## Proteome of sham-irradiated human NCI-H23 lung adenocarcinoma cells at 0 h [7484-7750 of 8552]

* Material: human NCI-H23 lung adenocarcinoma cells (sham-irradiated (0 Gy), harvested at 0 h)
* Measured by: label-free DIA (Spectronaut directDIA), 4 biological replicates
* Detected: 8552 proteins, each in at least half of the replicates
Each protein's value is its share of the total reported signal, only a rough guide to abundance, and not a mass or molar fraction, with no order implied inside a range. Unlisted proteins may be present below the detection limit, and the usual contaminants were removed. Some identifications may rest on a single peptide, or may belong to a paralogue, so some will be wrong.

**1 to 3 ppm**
{"gene": "ABCA3", "protein": "Phospholipid-transporting ATPase ABCA3"}
{"gene": "ABITRAM", "protein": "Protein Abitram"}
{"gene": "ACVR1B", "protein": "Activin receptor type-1B"}
{"gene": "ADA2", "protein": "Adenosine deaminase 2"}
{"gene": "ADD2", "protein": "Beta-adducin"}
{"gene": "ALDH3B2", "protein": "Aldehyde dehydrogenase family 3 member B2"}
{"gene": "ALPK3", "protein": "Alpha-protein kinase 3"}
{"gene": "ALS2", "protein": "Alsin"}
{"gene": "AMIGO2", "protein": "Amphoterin-induced protein 2"}
{"gene": "AMOTL1", "protein": "Angiomotin-like protein 1"}
{"gene": "ANKRD11", "protein": "Ankyrin repeat domain-containing protein 11"}
{"gene": "ANKRD13A", "protein": "Ankyrin repeat domain-containing protein 13A"}
{"gene": "AP4E1", "protein": "AP-4 complex subunit epsilon-1"}
{"gene": "AP5B1", "protein": "AP-5 complex subunit beta-1"}
{"gene": "ARHGAP39", "protein": "Rho GTPase-activating protein 39"}
{"gene": "ASB3", "protein": "Ankyrin repeat and SOCS box protein 3"}
{"gene": "ASPHD1", "protein": "Aspartate beta-hydroxylase domain-containing protein 1"}
{"gene": "ASTE1", "protein": "Single-strand DNA endonuclease ASTE1"}
{"gene": "ATAT1", "protein": "Alpha-tubulin N-acetyltransferase 1"}
{"gene": "ATP23", "protein": "Mitochondrial inner membrane protease ATP23 homolog"}
{"gene": "AZI2", "protein": "5-azacytidine-induced protein 2"}
{"gene": "B4GALT2", "protein": "Beta-1,4-galactosyltransferase 2"}
{"gene": "BCOR", "protein": "BCL-6 corepressor"}
{"gene": "BDP1", "protein": "Transcription factor TFIIIB component B'' homolog"}
{"gene": "BMAL2", "protein": "Basic helix-loop-helix ARNT-like protein 2"}
{"gene": "BRIP1", "protein": "Fanconi anemia group J protein"}
{"gene": "BTBD10", "protein": "BTB/POZ domain-containing protein 10"}
{"gene": "C2CD2", "protein": "C2 domain-containing protein 2"}
{"gene": "C6orf136", "protein": "Uncharacterized protein C6orf136"}
{"gene": "CA8", "protein": "Carbonic anhydrase-related protein"}
{"gene": "CALHM2", "protein": "Calcium homeostasis modulator protein 2"}
{"gene": "CBX2", "protein": "Chromobox protein homolog 2"}
{"gene": "CCND1", "protein": "G1/S-specific cyclin-D1"}
{"gene": "CDC37L1", "protein": "Hsp90 co-chaperone Cdc37-like 1"}
{"gene": "CDK6", "protein": "Cyclin-dependent kinase 6"}
{"gene": "CDKN1B", "protein": "Cyclin-dependent kinase inhibitor 1B"}
{"gene": "CDR2", "protein": "Cerebellar degeneration-related protein 2"}
{"gene": "CEP78", "protein": "Centrosomal protein of 78 kDa"}
{"gene": "CERS1", "protein": "Ceramide synthase 1"}
{"gene": "CHD2", "protein": "Chromodomain-helicase-DNA-binding protein 2"}
{"gene": "CHML", "protein": "Rab proteins geranylgeranyltransferase component A 2"}
{"gene": "CHST12", "protein": "Carbohydrate sulfotransferase 12"}
{"gene": "CHST13", "protein": "Carbohydrate sulfotransferase 13"}
{"gene": "CKMT2", "protein": "Creatine kinase S-type, mitochondrial"}
{"gene": "COA8", "protein": "Cytochrome c oxidase assembly factor 8"}
{"gene": "COP1", "protein": "E3 ubiquitin-protein ligase COP1"}
{"gene": "CPEB4", "protein": "Cytoplasmic polyadenylation element-binding protein 4"}
{"gene": "CRY1", "protein": "Cryptochrome-1"}
{"gene": "CRYBG3", "protein": "Very large A-kinase anchor protein"}
{"gene": "CUL7", "protein": "Cullin-7"}
{"gene": "DBF4", "protein": "Protein DBF4 homolog A"}
{"gene": "DCAF6", "protein": "DDB1- and CUL4-associated factor 6"}
{"gene": "DDHD2", "protein": "Triacylglycerol hydrolase DDHD2"}
{"gene": "DGLUCY", "protein": "D-glutamate cyclase, mitochondrial"}
{"gene": "DMTF1", "protein": "Cyclin-D-binding Myb-like transcription factor 1"}
{"gene": "DNA2", "protein": "DNA replication ATP-dependent helicase/nuclease DNA2"}
{"gene": "DOCK8", "protein": "Dedicator of cytokinesis protein 8"}
{"gene": "DOP1B", "protein": "Protein DOP1B"}
{"gene": "DPY19L3", "protein": "Protein C-mannosyl-transferase DPY19L3"}
{"gene": "DSE", "protein": "Dermatan-sulfate epimerase"}
{"gene": "DUS1L", "protein": "tRNA-dihydrouridine(16/17) synthase [NAD(P)(+)]-like"}
{"gene": "DUSP4", "protein": "Dual specificity protein phosphatase 4"}
{"gene": "E2F8", "protein": "Transcription factor E2F8"}
{"gene": "EDRF1", "protein": "Erythroid differentiation-related factor 1"}
{"gene": "EEF1AKMT1", "protein": "EEF1A lysine methyltransferase 1"}
{"gene": "ELOVL7", "protein": "Very long chain fatty acid elongase 7"}
{"gene": "ENC1", "protein": "Ectoderm-neural cortex protein 1"}
{"gene": "EPB41L1", "protein": "Band 4.1-like protein 1"}
{"gene": "EPC2", "protein": "Enhancer of polycomb homolog 2"}
{"gene": "EPHB2", "protein": "Ephrin type-B receptor 2"}
{"gene": "ESRRA", "protein": "Steroid hormone receptor ERR1"}
{"gene": "FAM111A", "protein": "Serine protease FAM111A"}
{"gene": "FAM169A", "protein": "Soluble lamin-associated protein of 75 kDa"}
{"gene": "FAP", "protein": "Prolyl endopeptidase FAP"}
{"gene": "FGD6", "protein": "FYVE, RhoGEF and PH domain-containing protein 6"}
{"gene": "FGFRL1", "protein": "Fibroblast growth factor receptor-like 1"}
{"gene": "FIG4", "protein": "Polyphosphoinositide phosphatase"}
{"gene": "GAN", "protein": "Gigaxonin"}
{"gene": "GGA3", "protein": "ADP-ribosylation factor-binding protein GGA3"}
{"gene": "GINM1", "protein": "Glycoprotein integral membrane protein 1"}
{"gene": "GNAZ", "protein": "Guanine nucleotide-binding protein G(z) subunit alpha"}
{"gene": "GRB10", "protein": "Growth factor receptor-bound protein 10"}
{"gene": "GTPBP2", "protein": "GTP-binding protein 2"}
{"gene": "HAUS7", "protein": "HAUS augmin-like complex subunit 7"}
{"gene": "HDAC4", "protein": "Histone deacetylase 4"}
{"gene": "HEG1", "protein": "Protein HEG homolog 1"}
{"gene": "HELZ", "protein": "Probable helicase with zinc finger domain"}
{"gene": "HES1", "protein": "Transcription factor HES-1"}
{"gene": "HMGCR", "protein": "3-hydroxy-3-methylglutaryl-coenzyme A reductase"}
{"gene": "HMGXB3", "protein": "HMG domain-containing protein 3"}
{"gene": "HMGXB4", "protein": "HMG domain-containing protein 4"}
{"gene": "HPS5", "protein": "BLOC-2 complex member HPS5"}
{"gene": "HSPB7", "protein": "Heat shock protein beta-7"}
{"gene": "ICAM5", "protein": "Intercellular adhesion molecule 5"}
{"gene": "ICE1", "protein": "Little elongation complex subunit 1"}
{"gene": "IDS", "protein": "Iduronate 2-sulfatase"}
{"gene": "IDUA", "protein": "Alpha-L-iduronidase"}
{"gene": "IFI16", "protein": "Gamma-interferon-inducible protein 16"}
{"gene": "IFIT5", "protein": "Interferon-induced protein with tetratricopeptide repeats 5"}
{"gene": "IFT20", "protein": "Intraflagellar transport protein 20 homolog"}
{"gene": "IGFBPL1", "protein": "Insulin-like growth factor-binding protein-like 1"}
{"gene": "ILRUN", "protein": "Protein ILRUN"}
{"gene": "IMPACT", "protein": "Protein IMPACT"}
{"gene": "ING1", "protein": "Inhibitor of growth protein 1"}
{"gene": "IP6K1", "protein": "Inositol hexakisphosphate kinase 1"}
{"gene": "IPO13", "protein": "Importin-13"}
{"gene": "KCNN4", "protein": "Intermediate conductance calcium-activated potassium channel protein 4"}
{"gene": "KIF13A", "protein": "Kinesin-like protein KIF13A"}
{"gene": "KIF13B", "protein": "Kinesin-like protein KIF13B"}
{"gene": "KLHL20", "protein": "Kelch-like protein 20"}
{"gene": "LAMC2", "protein": "Laminin subunit gamma-2"}
{"gene": "LHFPL2", "protein": "LHFPL tetraspan subfamily member 2 protein"}
{"gene": "LMBRD1", "protein": "Lysosomal cobalamin transport escort protein LMBD1"}
{"gene": "LMF1", "protein": "Lipase maturation factor 1"}
{"gene": "LPAR1", "protein": "Lysophosphatidic acid receptor 1"}
{"gene": "LRP12", "protein": "Low-density lipoprotein receptor-related protein 12"}
{"gene": "LRRC20", "protein": "Leucine-rich repeat-containing protein 20"}
{"gene": "LRRC41", "protein": "Leucine-rich repeat-containing protein 41"}
{"gene": "LSM11", "protein": "U7 snRNA-associated Sm-like protein LSm11"}
{"gene": "MAGI3", "protein": "Membrane-associated guanylate kinase, WW and PDZ domain-containing protein 3"}
{"gene": "MAML1", "protein": "Mastermind-like protein 1"}
{"gene": "MANEAL", "protein": "Glycoprotein endo-alpha-1,2-mannosidase-like protein"}
{"gene": "MAOB", "protein": "Amine oxidase [flavin-containing] B"}
{"gene": "MAP3K6", "protein": "Mitogen-activated protein kinase kinase kinase 6"}
{"gene": "MAPKAPK5", "protein": "MAP kinase-activated protein kinase 5"}
{"gene": "MARF1", "protein": "Meiosis regulator and mRNA stability factor 1"}
{"gene": "MARVELD2", "protein": "MARVEL domain-containing protein 2"}
{"gene": "MCM9", "protein": "DNA helicase MCM9"}
{"gene": "MCPH1", "protein": "Microcephalin"}
{"gene": "Mgu", "protein": "Uroporphyrinogen-III synthase"}
{"gene": "MISP", "protein": "Mitotic interactor and substrate of PLK1"}
{"gene": "MITF", "protein": "Microphthalmia-associated transcription factor"}
{"gene": "MKS1", "protein": "Tectonic-like complex member MKS1"}
{"gene": "MPDZ", "protein": "Multiple PDZ domain protein"}
{"gene": "MPLKIP", "protein": "M-phase-specific PLK1-interacting protein"}
{"gene": "MPP1", "protein": "55 kDa erythrocyte membrane protein"}
{"gene": "MSL2", "protein": "E3 ubiquitin-protein ligase MSL2"}
{"gene": "MSL3", "protein": "MSL complex subunit 3"}
{"gene": "MTCL1", "protein": "Microtubule cross-linking factor 1"}
{"gene": "MTERF2", "protein": "Transcription termination factor 2, mitochondrial"}
{"gene": "MTF2", "protein": "Metal-response element-binding transcription factor 2"}
{"gene": "MTMR10", "protein": "Myotubularin-related protein 10"}
{"gene": "MTRES1", "protein": "Mitochondrial transcription rescue factor 1"}
{"gene": "NAAA", "protein": "N-acylethanolamine-hydrolyzing acid amidase"}
{"gene": "NAV1", "protein": "Neuron navigator 1"}
{"gene": "NETO2", "protein": "Neuropilin and tolloid-like protein 2"}
{"gene": "NHSL3", "protein": "NHS-like protein 3"}
{"gene": "NID1", "protein": "Nidogen-1"}
{"gene": "NOVA2", "protein": "RNA-binding protein Nova-2"}
{"gene": "NR4A3", "protein": "Nuclear receptor subfamily 4 group A member 3"}
{"gene": "NTAQ1", "protein": "Protein N-terminal glutamine amidohydrolase"}
{"gene": "OGDHL", "protein": "2-oxoglutarate dehydrogenase-like, mitochondrial"}
{"gene": "OGFOD2", "protein": "2-oxoglutarate and iron-dependent oxygenase domain-containing protein 2"}
{"gene": "OLAH", "protein": "oleoyl-[acyl-carrier-protein] hydrolase"}
{"gene": "OR5K3", "protein": "Olfactory receptor 5K3"}
{"gene": "P2RX4", "protein": "P2X purinoceptor 4"}
{"gene": "PALM3", "protein": "Paralemmin-3"}
{"gene": "PASK", "protein": "PAS domain-containing serine/threonine-protein kinase"}
{"gene": "PBX1", "protein": "Pre-B-cell leukemia transcription factor 1"}
{"gene": "PCBP3", "protein": "Poly(rC)-binding protein 3"}
{"gene": "PCOLCE2", "protein": "Procollagen C-endopeptidase enhancer 2"}
{"gene": "PDLIM3", "protein": "PDZ and LIM domain protein 3"}
{"gene": "PHGDH", "protein": "D-3-phosphoglycerate dehydrogenase"}
{"gene": "PHKG2", "protein": "Phosphorylase b kinase gamma catalytic chain, liver/testis isoform"}
{"gene": "PIGP", "protein": "Phosphatidylinositol N-acetylglucosaminyltransferase subunit P"}
{"gene": "PIK3CA", "protein": "Phosphatidylinositol 4,5-bisphosphate 3-kinase catalytic subunit alpha isoform"}
{"gene": "PIK3CD", "protein": "Phosphatidylinositol 4,5-bisphosphate 3-kinase catalytic subunit delta isoform"}
{"gene": "PKP1", "protein": "Plakophilin-1"}
{"gene": "PLBD1", "protein": "Phospholipase B-like 1"}
{"gene": "PLEKHG2", "protein": "Pleckstrin homology domain-containing family G member 2"}
{"gene": "PLIN4", "protein": "Perilipin-4"}
{"gene": "POLK", "protein": "DNA polymerase kappa"}
{"gene": "POM121", "protein": "Nuclear envelope pore membrane protein POM 121"}
{"gene": "PPDPF", "protein": "Pancreatic progenitor cell differentiation and proliferation factor"}
{"gene": "PPFIA3", "protein": "Liprin-alpha-3"}
{"gene": "PRDM15", "protein": "PR domain zinc finger protein 15"}
{"gene": "PRMT9", "protein": "Protein arginine N-methyltransferase 9"}
{"gene": "PROSER1", "protein": "Proline and serine-rich protein 1"}
{"gene": "PROSER3", "protein": "Proline and serine rich 3"}
{"gene": "PRSS23", "protein": "Serine protease 23"}
{"gene": "PRTG", "protein": "Protogenin"}
{"gene": "PUSL1", "protein": "tRNA pseudouridine synthase-like 1"}
{"gene": "RAB20", "protein": "Ras-related protein Rab-20"}
{"gene": "RABL2A/RABL2B", "protein": "Rab-like protein 2A"}
{"gene": "RBM23", "protein": "Probable RNA-binding protein 23"}
{"gene": "RECK", "protein": "Reversion-inducing cysteine-rich protein with Kazal motifs"}
{"gene": "RFXANK", "protein": "DNA-binding protein RFXANK"}
{"gene": "RHPN2", "protein": "Rhophilin-2"}
{"gene": "RIC8B", "protein": "Chaperone Ric-8B"}
{"gene": "ROGDI", "protein": "Protein rogdi homolog"}
{"gene": "RPS6KC1", "protein": "Ribosomal protein S6 kinase delta-1"}
{"gene": "RTTN", "protein": "Rotatin"}
{"gene": "RUNX2", "protein": "Runt-related transcription factor"}
{"gene": "S100A9", "protein": "Protein S100-A9"}
{"gene": "SAMSN1", "protein": "SAM domain-containing protein SAMSN-1"}
{"gene": "SANBR", "protein": "SANT and BTB domain regulator of class switch recombination"}
{"gene": "SBF2", "protein": "Myotubularin-related protein 13"}
{"gene": "SERPINB5", "protein": "Serpin B5"}
{"gene": "SEZ6L", "protein": "Seizure 6-like protein"}
{"gene": "SGCA", "protein": "Alpha-sarcoglycan"}
{"gene": "SH3BGRL2", "protein": "SH3 domain-binding glutamic acid-rich-like protein 2"}
{"gene": "SIPA1L3", "protein": "Signal-induced proliferation-associated 1-like protein 3"}
{"gene": "SLC6A17", "protein": "Sodium-dependent neutral amino acid transporter SLC6A17"}
{"gene": "SNAPC1", "protein": "snRNA-activating protein complex subunit 1"}
{"gene": "SNCB", "protein": "Beta-synuclein"}
{"gene": "SNTB1", "protein": "Beta-1-syntrophin"}
{"gene": "SORBS1", "protein": "Sorbin and SH3 domain-containing protein 1"}
{"gene": "SORT1", "protein": "Sortilin"}
{"gene": "SP2", "protein": "Transcription factor Sp2"}
{"gene": "SPATA33", "protein": "Spermatogenesis-associated protein 33"}
{"gene": "SPOCK1", "protein": "Testican-1"}
{"gene": "SPP2", "protein": "Secreted phosphoprotein 24"}
{"gene": "STEAP1", "protein": "STEAP1 protein"}
{"gene": "STRIP2", "protein": "Striatin-interacting protein 2"}
{"gene": "SUPT20H", "protein": "Transcription factor SPT20 homolog"}
{"gene": "SUV39H1", "protein": "Histone-lysine N-methyltransferase SUV39H1"}
{"gene": "TBC1D8", "protein": "TBC1 domain family member 8"}
{"gene": "TBCEL", "protein": "Tubulin-specific chaperone cofactor E-like protein"}
{"gene": "TDRD7", "protein": "Tudor domain-containing protein 7"}
{"gene": "TECPR2", "protein": "Tectonin beta-propeller repeat-containing protein 2"}
{"gene": "TEP1", "protein": "Telomerase protein component 1"}
{"gene": "TFPT", "protein": "TCF3 fusion partner"}
{"gene": "THAP3", "protein": "THAP domain-containing protein 3"}
{"gene": "TM7SF2", "protein": "Delta(14)-sterol reductase TM7SF2"}
{"gene": "TMEM175", "protein": "Endosomal/lysosomal proton channel TMEM175"}
{"gene": "TMEM268", "protein": "Transmembrane protein 268"}
{"gene": "TMTC2", "protein": "Protein O-mannosyl-transferase TMTC2"}
{"gene": "TNIK", "protein": "TRAF2 and NCK-interacting protein kinase"}
{"gene": "TNNT2", "protein": "Troponin T, cardiac muscle"}
{"gene": "TNRC6A", "protein": "Trinucleotide repeat-containing gene 6A protein"}
{"gene": "TOR2A", "protein": "Torsin-2A"}
{"gene": "TPD52L1", "protein": "Tumor protein D53"}
{"gene": "TPPP", "protein": "Tubulin polymerization-promoting protein"}
{"gene": "TPRN", "protein": "Taperin"}
{"gene": "TPST2", "protein": "Protein-tyrosine sulfotransferase 2"}
{"gene": "TRAF3", "protein": "TNF receptor-associated factor 3"}
{"gene": "TRAF3IP1", "protein": "TRAF3-interacting protein 1"}
{"gene": "TRAF4", "protein": "TNF receptor-associated factor 4"}
{"gene": "TRAF6", "protein": "TNF receptor-associated factor 6"}
{"gene": "TRIM21", "protein": "E3 ubiquitin-protein ligase TRIM21"}
{"gene": "TRIM46", "protein": "Tripartite motif-containing protein 46"}
{"gene": "TRPC4", "protein": "Short transient receptor potential channel 4"}
{"gene": "TRPT1", "protein": "tRNA 2'-phosphotransferase 1"}
{"gene": "TTL", "protein": "Tubulin--tyrosine ligase"}
{"gene": "TXNL4B", "protein": "Thioredoxin-like protein 4B"}
{"gene": "UBB", "protein": "Ubiquitin B"}
{"gene": "ULBP2", "protein": "UL16-binding protein 2"}
{"gene": "USP25", "protein": "Ubiquitin carboxyl-terminal hydrolase 25"}
{"gene": "VLDLR", "protein": "Very low-density lipoprotein receptor"}
{"gene": "VPS37A", "protein": "Vacuolar protein sorting-associated protein 37A"}
{"gene": "VRTN", "protein": "Vertnin"}
{"gene": "VSTM2A", "protein": "V-set and transmembrane domain-containing protein 2A"}
{"gene": "VSTM2L", "protein": "V-set and transmembrane domain-containing protein 2-like protein"}
{"gene": "WASHC2C", "protein": "WASH complex subunit 2C"}
{"gene": "WDR24", "protein": "GATOR2 complex protein WDR24"}
{"gene": "WDR81", "protein": "WD repeat-containing protein 81"}
{"gene": "YAE1", "protein": "Protein YAE1 homolog"}
{"gene": "ZKSCAN4", "protein": "Zinc finger protein with KRAB and SCAN domains 4"}
{"gene": "ZNF142", "protein": "Zinc finger protein 142"}
{"gene": "ZNF184", "protein": "Zinc finger protein 184"}
{"gene": "ZNF268", "protein": "Zinc finger protein 268"}
{"gene": "ZNF277", "protein": "Zinc finger protein 277"}
{"gene": "ZNF286A", "protein": "Zinc finger protein 286A"}
{"gene": "ZNF512", "protein": "Zinc finger protein 512"}
{"gene": "ZNF566", "protein": "Zinc finger protein 566"}
{"gene": "ZNF618", "protein": "Zinc finger protein 618"}
{"gene": "ZYG11B", "protein": "Protein zyg-11 homolog B"}